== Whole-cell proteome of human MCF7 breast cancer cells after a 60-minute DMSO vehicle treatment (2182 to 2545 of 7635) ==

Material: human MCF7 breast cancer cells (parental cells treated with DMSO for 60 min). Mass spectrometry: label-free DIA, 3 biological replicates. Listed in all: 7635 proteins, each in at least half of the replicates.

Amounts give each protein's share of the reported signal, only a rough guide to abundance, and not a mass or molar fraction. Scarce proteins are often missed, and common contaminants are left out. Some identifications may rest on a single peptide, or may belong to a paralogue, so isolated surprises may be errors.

2182. KCTD12 BTB/POZ domain-containing protein KCTD12  51 ppm
2183. RABGAP1 Rab GTPase-activating protein 1  51 ppm
2184. AUP1 Lipid droplet-regulating VLDL assembly factor AUP1  51 ppm
2185. DPYSL2 Dihydropyrimidinase-related protein 2  51 ppm
2186. APOO MICOS complex subunit MIC26  51 ppm
2187. CFDP1 Craniofacial development protein 1  51 ppm
2188. NKRF NF-kappa-B-repressing factor  51 ppm
2189. BID BH3-interacting domain death agonist  51 ppm
2190. HECTD1 E3 ubiquitin-protein ligase HECTD1  51 ppm
2191. PPP2R5E Serine/threonine-protein phosphatase 2A 56 kDa regulatory subunit epsilon isoform  51 ppm
2192. CBFB Core-binding factor subunit beta  51 ppm
2193. CASP6 Caspase-6  51 ppm
2194. DHRS7 Dehydrogenase/reductase SDR family member 7  51 ppm
2195. FXR2 RNA-binding protein FXR2  51 ppm
2196. VAMP7 Vesicle-associated membrane protein 7  51 ppm
2197. PPP4R3A Serine/threonine-protein phosphatase 4 regulatory subunit 3A  51 ppm
2198. MRPL16 Large ribosomal subunit protein uL16m  51 ppm
2199. NDUFB5 NADH dehydrogenase [ubiquinone] 1 beta subcomplex subunit 5, mitochondrial  51 ppm
2200. GCDH Glutaryl-CoA dehydrogenase, mitochondrial  50 ppm
2201. TMEM192 Transmembrane protein 192  50 ppm
2202. SEMA4C Semaphorin-4C  50 ppm
2203. PTBP3 Polypyrimidine tract-binding protein 3  50 ppm
2204. BCAM Basal cell adhesion molecule  50 ppm
2205. RFC3 Replication factor C subunit 3  50 ppm
2206. PRKAA1 5'-AMP-activated protein kinase catalytic subunit alpha-1  50 ppm
2207. MAPKAPK3 MAP kinase-activated protein kinase 3  50 ppm
2208. DPP9 Dipeptidyl peptidase 9  50 ppm
2209. ELP1 Elongator complex protein 1  50 ppm
2210. TMEM160 Transmembrane protein 160  50 ppm
2211. PUM3 Pumilio homolog 3  50 ppm
2212. DHODH Dihydroorotate dehydrogenase (quinone), mitochondrial  50 ppm
2213. FANCI Fanconi anemia group I protein  50 ppm
2214. PIR Pirin  50 ppm
2215. ABHD14B Putative protein-lysine deacylase ABHD14B  50 ppm
2216. BAZ1B Tyrosine-protein kinase BAZ1B  50 ppm
2217. HAX1 HCLS1-associated protein X-1  50 ppm
2218. NUP54 Nucleoporin p54  50 ppm
2219. POLA1 DNA polymerase alpha catalytic subunit  50 ppm
2220. SDAD1 Protein SDA1 homolog  50 ppm
2221. PRIM2 DNA primase large subunit  50 ppm
2222. PLAA Phospholipase A-2-activating protein  50 ppm
2223. NCAPG Condensin complex subunit 3  49 ppm
2224. ATAD1 Outer mitochondrial transmembrane helix translocase  49 ppm
2225. ARAP1 Arf-GAP with Rho-GAP domain, ANK repeat and PH domain-containing protein 1  49 ppm
2226. ATP13A1 Endoplasmic reticulum transmembrane helix translocase  49 ppm
2227. FAM91A1 Protein FAM91A1  49 ppm
2228. PSIP1 PC4 and SFRS1-interacting protein  49 ppm
2229. NDUFA11 NADH dehydrogenase [ubiquinone] 1 alpha subcomplex subunit 11  49 ppm
2230. HLTF Helicase-like transcription factor  49 ppm
2231. CARHSP1 Calcium-regulated heat-stable protein 1  49 ppm
2232. HARS2 Histidine--tRNA ligase, mitochondrial  49 ppm
2233. JAGN1 Protein jagunal homolog 1  49 ppm
2234. ALKBH5 RNA demethylase ALKBH5  49 ppm
2235. SMYD5 Protein-lysine N-trimethyltransferase SMYD5  49 ppm
2236. ALG1 Chitobiosyldiphosphodolichol beta-mannosyltransferase  49 ppm
2237. NCBP2 Nuclear cap-binding protein subunit 2  49 ppm
2238. PDS5A Sister chromatid cohesion protein PDS5 homolog A  49 ppm
2239. ADPGK ADP-dependent glucokinase  49 ppm
2240. NDUFB11 NADH dehydrogenase [ubiquinone] 1 beta subcomplex subunit 11, mitochondrial  49 ppm
2241. PCBD1 Pterin-4-alpha-carbinolamine dehydratase  49 ppm
2242. KYAT3 Kynurenine--oxoglutarate transaminase 3  49 ppm
2243. LARP7 La-related protein 7  49 ppm
2244. PIN1 Peptidyl-prolyl cis-trans isomerase NIMA-interacting 1  49 ppm
2245. DUSP3 Dual specificity protein phosphatase 3  49 ppm
2246. RBM42 RNA-binding protein 42  49 ppm
2247. PRRC1 Protein PRRC1  49 ppm
2248. SMAP1 Stromal membrane-associated protein 1  49 ppm
2249. RBM3 RNA-binding protein 3  49 ppm
2250. EXOC4 Exocyst complex component 4  49 ppm
2251. VASP Vasodilator-stimulated phosphoprotein  49 ppm
2252. TRIM16 Tripartite motif-containing protein 16  49 ppm
2253. XPNPEP1 Xaa-Pro aminopeptidase 1  49 ppm
2254. TAPBP Tapasin  49 ppm
2255. TELO2 Telomere length regulation protein TEL2 homolog  49 ppm
2256. MRI1 Methylthioribose-1-phosphate isomerase  49 ppm
2257. ERCC2 General transcription and DNA repair factor IIH helicase subunit XPD  49 ppm
2258. CSNK2A2 Casein kinase II subunit alpha'  49 ppm
2259. TXNDC9 Thioredoxin domain-containing protein 9  49 ppm
2260. SLC12A7 Solute carrier family 12 member 7  49 ppm
2261. MT-ND2 NADH-ubiquinone oxidoreductase chain 2  48 ppm
2262. PHACTR2 Phosphatase and actin regulator 2  48 ppm
2263. MRRF Ribosome-recycling factor, mitochondrial  48 ppm
2264. PLOD2 Procollagen-lysine,2-oxoglutarate 5-dioxygenase 2  48 ppm
2265. MSTO1 Protein misato homolog 1  48 ppm
2266. PPAN Suppressor of SWI4 1 homolog  48 ppm
2267. ERAL1 GTPase Era, mitochondrial  48 ppm
2268. DDX20 Probable ATP-dependent RNA helicase DDX20  48 ppm
2269. AIP AH receptor-interacting protein  48 ppm
2270. TXNDC12 Thioredoxin domain-containing protein 12  48 ppm
2271. MON2 Protein MON2 homolog  48 ppm
2272. CRIP2 Cysteine-rich protein 2  48 ppm
2273. NUP88 Nuclear pore complex protein Nup88  48 ppm
2274. SERPINF1 Pigment epithelium-derived factor  48 ppm
2275. MAL2 Protein MAL2  48 ppm
2276. IGF2R Cation-independent mannose-6-phosphate receptor  48 ppm
2277. SART1 U4/U6.U5 tri-snRNP-associated protein 1  48 ppm
2278. SNTB2 Beta-2-syntrophin  48 ppm
2279. DDX52 Probable ATP-dependent RNA helicase DDX52  48 ppm
2280. MRPL3 Large ribosomal subunit protein uL3m  48 ppm
2281. IWS1 Protein IWS1 homolog  48 ppm
2282. ATP6AP2 Renin receptor  48 ppm
2283. RRM2B Ribonucleoside-diphosphate reductase subunit M2 B  48 ppm
2284. LRATD2 Protein LRATD2  48 ppm
2285. ABCB6 ATP-binding cassette sub-family B member 6  48 ppm
2286. TPP2 Tripeptidyl-peptidase 2  48 ppm
2287. UPF2 Regulator of nonsense transcripts 2  47 ppm
2288. GALK2 N-acetylgalactosamine kinase  47 ppm
2289. USP9X Ubiquitin carboxyl-terminal hydrolase 9X  47 ppm
2290. SLC30A1 Proton-coupled zinc antiporter SLC30A1  47 ppm
2291. UBE2A Ubiquitin-conjugating enzyme E2 A  47 ppm
2292. MRPS5 Small ribosomal subunit protein uS5m  47 ppm
2293. UBXN4 UBX domain-containing protein 4  47 ppm
2294. GRK2 Beta-adrenergic receptor kinase 1  47 ppm
2295. NUP37 Nucleoporin Nup37  47 ppm
2296. EPS15L1 Epidermal growth factor receptor substrate 15-like 1  47 ppm
2297. TPBG Trophoblast glycoprotein  47 ppm
2298. DHX38 Pre-mRNA-splicing factor ATP-dependent RNA helicase PRP16  47 ppm
2299. PSAP Prosaposin  47 ppm
2300. DHX37 Probable ATP-dependent RNA helicase DHX37  47 ppm
2301. ATPAF2 ATP synthase mitochondrial F1 complex assembly factor 2  47 ppm
2302. RAB3GAP2 Rab3 GTPase-activating protein non-catalytic subunit  47 ppm
2303. HNRNPLL Heterogeneous nuclear ribonucleoprotein L-like  47 ppm
2304. CC2D1A Coiled-coil and C2 domain-containing protein 1A  47 ppm
2305. PRAF2 PRA1 family protein 2  47 ppm
2306. HSDL2 Hydroxysteroid dehydrogenase-like protein 2  47 ppm
2307. RBM12B RNA-binding protein 12B  47 ppm
2308. UNG Uracil-DNA glycosylase  47 ppm
2309. CD2BP2 CD2 antigen cytoplasmic tail-binding protein 2  47 ppm
2310. MRPL53 Large ribosomal subunit protein mL53  47 ppm
2311. PTGR1 Prostaglandin reductase 1  47 ppm
2312. RAP2C Ras-related protein Rap-2c  47 ppm
2313. NCEH1 Neutral cholesterol ester hydrolase 1  47 ppm
2314. GNL3 Guanine nucleotide-binding protein-like 3  47 ppm
2315. DNAJC19 Mitochondrial import inner membrane translocase subunit TIM14  47 ppm
2316. POLR1E DNA-directed RNA polymerase I subunit RPA49  47 ppm
2317. PSME4 Proteasome activator complex subunit 4  47 ppm
2318. FLYWCH2 FLYWCH family member 2  47 ppm
2319. SSU72 RNA polymerase II subunit A C-terminal domain phosphatase SSU72  47 ppm
2320. CMAS N-acylneuraminate cytidylyltransferase  46 ppm
2321. SCYL1 N-terminal kinase-like protein  46 ppm
2322. NACC1 Nucleus accumbens-associated protein 1  46 ppm
2323. MYD88 Myeloid differentiation primary response protein MyD88  46 ppm
2324. ATP6AP1 V-type proton ATPase subunit S1  46 ppm
2325. TXLNA Alpha-taxilin  46 ppm
2326. MAPT Microtubule-associated protein tau  46 ppm
2327. ABHD12 Lysophosphatidylserine lipase ABHD12  46 ppm
2328. CLOCK Circadian locomoter output cycles protein kaput  46 ppm
2329. MBNL1 Muscleblind-like protein 1  46 ppm
2330. KLC1 Kinesin light chain 1  46 ppm
2331. NGDN Neuroguidin  46 ppm
2332. IMP3 U3 small nucleolar ribonucleoprotein protein IMP3  46 ppm
2333. NUP188 Nucleoporin NUP188  46 ppm
2334. TFAP2C Transcription factor AP-2 gamma  46 ppm
2335. MAPKAPK2 MAP kinase-activated protein kinase 2  46 ppm
2336. AP1M1 AP-1 complex subunit mu-1  46 ppm
2337. FUNDC2 FUN14 domain-containing protein 2  46 ppm
2338. SDF2L1 Stromal cell-derived factor 2-like protein 1  46 ppm
2339. HGS Hepatocyte growth factor-regulated tyrosine kinase substrate  46 ppm
2340. MYO1B Unconventional myosin-Ib  46 ppm
2341. CCNK Cyclin-K  46 ppm
2342. SPRYD4 SPRY domain-containing protein 4  46 ppm
2343. MRPL41 Large ribosomal subunit protein mL41  46 ppm
2344. EXOC2 Exocyst complex component 2  45 ppm
2345. MRPL10 Large ribosomal subunit protein uL10m  45 ppm
2346. PHF6 PHD finger protein 6  45 ppm
2347. GALNT7 N-acetylgalactosaminyltransferase 7  45 ppm
2348. SLC44A2 Choline transporter-like protein 2  45 ppm
2349. B4GALT1 Beta-1,4-galactosyltransferase 1  45 ppm
2350. EDC3 Enhancer of mRNA-decapping protein 3  45 ppm
2351. SPG7 Mitochondrial inner membrane m-AAA protease component paraplegin  45 ppm
2352. CDIPT CDP-diacylglycerol--inositol 3-phosphatidyltransferase  45 ppm
2353. SEC24B Protein transport protein Sec24B  45 ppm
2354. BABAM2 BRISC and BRCA1-A complex member 2  45 ppm
2355. PIGT GPI-anchor transamidase component PIGT  45 ppm
2356. ILVBL 2-hydroxyacyl-CoA lyase 2  45 ppm
2357. BAG6 Large proline-rich protein BAG6  45 ppm
2358. PAPOLA Poly(A) polymerase alpha  45 ppm
2359. MAVS Mitochondrial antiviral-signaling protein  45 ppm
2360. SUSD2 Sushi domain-containing protein 2  45 ppm
2361. FKBP8 Peptidyl-prolyl cis-trans isomerase FKBP8  45 ppm
2362. RPL7L1 Ribosomal protein uL30-like  45 ppm
2363. STXBP5 Syntaxin-binding protein 5  45 ppm
2364. GTF3C5 General transcription factor 3C polypeptide 5  45 ppm
2365. CKAP4 Cytoskeleton-associated protein 4  45 ppm
2366. ECI2 Enoyl-CoA delta isomerase 2  45 ppm
2367. SUPT5H Transcription elongation factor SPT5  45 ppm
2368. SSR3 Translocon-associated protein subunit gamma  45 ppm
2369. KLHDC4 Kelch domain-containing protein 4  44 ppm
2370. CNPY3 Protein canopy homolog 3  44 ppm
2371. MIX23 Protein MIX23  44 ppm
2372. SFXN2 Sideroflexin-2  44 ppm
2373. MOB4 MOB-like protein phocein  44 ppm
2374. UPF3B Regulator of nonsense transcripts 3B  44 ppm
2375. ACP2 Lysosomal acid phosphatase  44 ppm
2376. RTKN Rhotekin  44 ppm
2377. ANLN Anillin  44 ppm
2378. ARHGEF1 Rho guanine nucleotide exchange factor 1  44 ppm
2379. MARCKS Myristoylated alanine-rich C-kinase substrate  44 ppm
2380. RAB5B Ras-related protein Rab-5B  44 ppm
2381. PPM1A Protein phosphatase 1A  44 ppm
2382. HMOX2 Heme oxygenase 2  44 ppm
2383. TMEM30A Cell cycle control protein 50A  44 ppm
2384. CISD1 CDGSH iron-sulfur domain-containing protein 1  44 ppm
2385. WDR3 WD repeat-containing protein 3  44 ppm
2386. MTCH1 Mitochondrial carrier homolog 1  44 ppm
2387. POLR2H DNA-directed RNA polymerases I, II, and III subunit RPABC3  44 ppm
2388. STAT6 Signal transducer and activator of transcription 6  44 ppm
2389. RAP1GDS1 Rap1 GTPase-GDP dissociation stimulator 1  44 ppm
2390. B4GAT1 Beta-1,4-glucuronyltransferase 1  44 ppm
2391. SMPD4 Sphingomyelin phosphodiesterase 4  44 ppm
2392. ALDH4A1 Delta-1-pyrroline-5-carboxylate dehydrogenase, mitochondrial  44 ppm
2393. CCDC22 Coiled-coil domain-containing protein 22  44 ppm
2394. POLR3C DNA-directed RNA polymerase III subunit RPC3  44 ppm
2395. ZC3H7A Zinc finger CCCH domain-containing protein 7A  44 ppm
2396. PRPSAP1 Phosphoribosyl pyrophosphate synthase-associated protein 1  44 ppm
2397. OCIAD1 OCIA domain-containing protein 1  44 ppm
2398. RBM17 Splicing factor 45  44 ppm
2399. PAWR PRKC apoptosis WT1 regulator protein  44 ppm
2400. SMCHD1 Structural maintenance of chromosomes flexible hinge domain-containing protein 1  44 ppm
2401. SURF6 Surfeit locus protein 6  44 ppm
2402. PACS1 Phosphofurin acidic cluster sorting protein 1  44 ppm
2403. SMARCB1 SWI/SNF-related matrix-associated actin-dependent regulator of chromatin subfamily B member 1  44 ppm
2404. WDHD1 WD repeat and HMG-box DNA-binding protein 1  44 ppm
2405. LARS2 Leucine--tRNA ligase, mitochondrial  44 ppm
2406. RAD51C DNA repair protein RAD51 homolog 3  44 ppm
2407. RCN2 Reticulocalbin-2  43 ppm
2408. CLTA Clathrin light chain A  43 ppm
2409. RIF1 Telomere-associated protein RIF1  43 ppm
2410. DDX41 Probable ATP-dependent RNA helicase DDX41  43 ppm
2411. MAGOHB Protein mago nashi homolog 2  43 ppm
2412. ECHDC1 Ethylmalonyl-CoA decarboxylase  43 ppm
2413. MAN2A1 Alpha-mannosidase 2  43 ppm
2414. OTUD6B Deubiquitinase OTUD6B  43 ppm
2415. XRN1 5'-3' exoribonuclease 1  43 ppm
2416. FBLN1 Fibulin-1  43 ppm
2417. AQR RNA helicase aquarius  43 ppm
2418. PGM1 Phosphoglucomutase-1  43 ppm
2419. DUS1L tRNA-dihydrouridine(16/17) synthase [NAD(P)(+)]-like  43 ppm
2420. NUP35 Nucleoporin NUP35  43 ppm
2421. PAXX Protein PAXX  43 ppm
2422. MRPS26 Small ribosomal subunit protein mS26  43 ppm
2423. MCMBP Mini-chromosome maintenance complex-binding protein  43 ppm
2424. CHMP5 Charged multivesicular body protein 5  43 ppm
2425. TUBB1 Tubulin beta-1 chain  43 ppm
2426. TMEM165 Putative divalent cation/proton antiporter TMEM165  43 ppm
2427. IGBP1 Immunoglobulin-binding protein 1  43 ppm
2428. NDUFA12 NADH dehydrogenase [ubiquinone] 1 alpha subcomplex subunit 12  43 ppm
2429. DOCK7 Dedicator of cytokinesis protein 7  43 ppm
2430. TMED2 Transmembrane emp24 domain-containing protein 2  43 ppm
2431. PCLAF PCNA-associated factor  43 ppm
2432. TMEM65 Transmembrane protein 65  43 ppm
2433. MTX1 Metaxin-1  43 ppm
2434. FMC1 Protein FMC1 homolog  43 ppm
2435. POLDIP3 Polymerase delta-interacting protein 3  43 ppm
2436. UTP14A U3 small nucleolar RNA-associated protein 14 homolog A  43 ppm
2437. JMJD6 Bifunctional arginine demethylase and lysyl-hydroxylase JMJD6  43 ppm
2438. CNOT9 CCR4-NOT transcription complex subunit 9  43 ppm
2439. SFXN3 Sideroflexin-3  43 ppm
2440. TEX10 Testis-expressed protein 10  43 ppm
2441. RBM22 Pre-mRNA-splicing factor RBM22  43 ppm
2442. SLC25A29 Mitochondrial basic amino acids transporter  43 ppm
2443. CCDC43 Coiled-coil domain-containing protein 43  43 ppm
2444. ETNK1 Ethanolamine kinase 1  43 ppm
2445. ZC3H14 Zinc finger CCCH domain-containing protein 14  43 ppm
2446. MRPL20 Large ribosomal subunit protein bL20m  43 ppm
2447. COG7 Conserved oligomeric Golgi complex subunit 7  42 ppm
2448. DHPS Deoxyhypusine synthase  42 ppm
2449. DCPS m7GpppX diphosphatase  42 ppm
2450. SPINT1 Kunitz-type protease inhibitor 1  42 ppm
2451. UBR5 E3 ubiquitin-protein ligase UBR5  42 ppm
2452. IBA57 Iron-sulfur cluster assembly factor IBA57, mitochondrial  42 ppm
2453. COMMD2 COMM domain-containing protein 2  42 ppm
2454. NEU1 Sialidase-1  42 ppm
2455. SMG8 Nonsense-mediated mRNA decay factor SMG8  42 ppm
2456. EEFSEC Selenocysteine-specific elongation factor  42 ppm
2457. STAG1 Cohesin subunit SA-1  42 ppm
2458. TRAM1 Translocating chain-associated membrane protein 1  42 ppm
2459. GSK3A Glycogen synthase kinase-3 alpha  42 ppm
2460. MTPN Myotrophin  42 ppm
2461. WRNIP1 ATPase WRNIP1  42 ppm
2462. CHMP4A Charged multivesicular body protein 4a  42 ppm
2463. IMP4 U3 small nucleolar ribonucleoprotein protein IMP4  42 ppm
2464. NPTN Neuroplastin  42 ppm
2465. OTULIN Ubiquitin thioesterase otulin  42 ppm
2466. RCL1 RNA 3'-terminal phosphate cyclase-like protein  42 ppm
2467. MORF4L1 Mortality factor 4-like protein 1  42 ppm
2468. TUBB4A Tubulin beta-4A chain  42 ppm
2469. MAP2K2 Dual specificity mitogen-activated protein kinase kinase 2  42 ppm
2470. GOLPH3 Golgi phosphoprotein 3  42 ppm
2471. ZNF706 Zinc finger protein 706  42 ppm
2472. COA7 Cytochrome c oxidase assembly factor 7  42 ppm
2473. NDUFC2 NADH dehydrogenase [ubiquinone] 1 subunit C2  42 ppm
2474. TJP2 Tight junction protein 2  42 ppm
2475. SURF2 Surfeit locus protein 2  42 ppm
2476. CRYL1 Lambda-crystallin homolog  42 ppm
2477. DCK Deoxycytidine kinase  42 ppm
2478. HDAC7 Histone deacetylase 7  42 ppm
2479. SETD7 Histone-lysine N-methyltransferase SETD7  42 ppm
2480. AKR7A2 Aflatoxin B1 aldehyde reductase member 2  42 ppm
2481. STRN4 Striatin-4  42 ppm
2482. PRRC2C Protein PRRC2C  42 ppm
2483. CD276 CD276 antigen  42 ppm
2484. OSTC Oligosaccharyltransferase complex subunit OSTC  42 ppm
2485. GLB1 Beta-galactosidase  42 ppm
2486. OSBPL9 Oxysterol-binding protein-related protein 9  41 ppm
2487. GNAQ Guanine nucleotide-binding protein G(q) subunit alpha  41 ppm
2488. HMCES Abasic site processing protein HMCES  41 ppm
2489. COPS8 COP9 signalosome complex subunit 8  41 ppm
2490. CDC27 Cell division cycle protein 27 homolog  41 ppm
2491. FAHD2A Oxaloacetate tautomerase FAHD2A, mitochondrial  41 ppm
2492. HEATR1 HEAT repeat-containing protein 1  41 ppm
2493. IFT27 Intraflagellar transport protein 27 homolog  41 ppm
2494. MTA1 Metastasis-associated protein MTA1  41 ppm
2495. EXOSC1 Exosome complex component CSL4  41 ppm
2496. GALNS N-acetylgalactosamine-6-sulfatase  41 ppm
2497. MRGBP MRG/MORF4L-binding protein  41 ppm
2498. KIF1C Kinesin-like protein KIF1C  41 ppm
2499. ARHGEF16 Rho guanine nucleotide exchange factor 16  41 ppm
2500. PICALM Phosphatidylinositol-binding clathrin assembly protein  41 ppm
2501. IFT25 Intraflagellar transport protein 25 homolog  41 ppm
2502. JPT1 Jupiter microtubule associated homolog 1  41 ppm
2503. PPM1D Protein phosphatase 1D  41 ppm
2504. DCUN1D1 DCN1-like protein 1  41 ppm
2505. LEO1 RNA polymerase-associated protein LEO1  41 ppm
2506. NSUN5 28S rRNA (cytosine-C(5))-methyltransferase  41 ppm
2507. BNIP1 Vesicle transport protein SEC20  41 ppm
2508. SCAMP2 Secretory carrier-associated membrane protein 2  41 ppm
2509. ENO2 Gamma-enolase  41 ppm
2510. PLS1 Plastin-1  41 ppm
2511. PFDN6 Prefoldin subunit 6  41 ppm
2512. PHF23 PHD finger protein 23  41 ppm
2513. VPS13C Intermembrane lipid transfer protein VPS13C  41 ppm
2514. TTC1 Tetratricopeptide repeat protein 1  41 ppm
2515. POLR1A DNA-directed RNA polymerase I subunit RPA1  41 ppm
2516. VPS16 Vacuolar protein sorting-associated protein 16 homolog  41 ppm
2517. SKIC2 Superkiller complex protein 2  41 ppm
2518. GATD1 Glutamine amidotransferase-like class 1 domain-containing protein 1  41 ppm
2519. COMMD4 COMM domain-containing protein 4  41 ppm
2520. PPP1R10 Serine/threonine-protein phosphatase 1 regulatory subunit 10  41 ppm
2521. COG1 Conserved oligomeric Golgi complex subunit 1  41 ppm
2522. TPM4 Tropomyosin alpha-4 chain  41 ppm
2523. RRP9 U3 small nucleolar RNA-interacting protein 2  41 ppm
2524. THNSL1 Threonine synthase-like 1  41 ppm
2525. MT-ND4 NADH-ubiquinone oxidoreductase chain 4  41 ppm
2526. PYGL Glycogen phosphorylase, liver form  41 ppm
2527. PITHD1 PITH domain-containing protein 1  41 ppm
2528. TUBAL3 Tubulin alpha chain-like 3  41 ppm
2529. SEL1L Protein sel-1 homolog 1  41 ppm
2530. ASCC3 Activating signal cointegrator 1 complex subunit 3  40 ppm
2531. ERI3 ERI1 exoribonuclease 3  40 ppm
2532. SLX9 Ribosome biogenesis protein SLX9 homolog  40 ppm
2533. REXO2 Oligoribonuclease, mitochondrial  40 ppm
2534. TBCC Tubulin-specific chaperone C  40 ppm
2535. CANT1 Soluble calcium-activated nucleotidase 1  40 ppm
2536. LLGL1 Lethal(2) giant larvae protein homolog 1  40 ppm
2537. LDAH Lipid droplet-associated hydrolase  40 ppm
2538. ATG9A Autophagy-related protein 9A  40 ppm
2539. SYNJ2BP Synaptojanin-2-binding protein  40 ppm
2540. DFFA DNA fragmentation factor subunit alpha  40 ppm
2541. NIP7 60S ribosome subunit biogenesis protein NIP7 homolog  40 ppm
2542. UAP1L1 UDP-N-acetylhexosamine pyrophosphorylase-like protein 1  40 ppm
2543. DDX49 Probable ATP-dependent RNA helicase DDX49  40 ppm
2544. EXOC3 Exocyst complex component 3  40 ppm
2545. GPR89A/GPR89B Golgi pH regulator A  40 ppm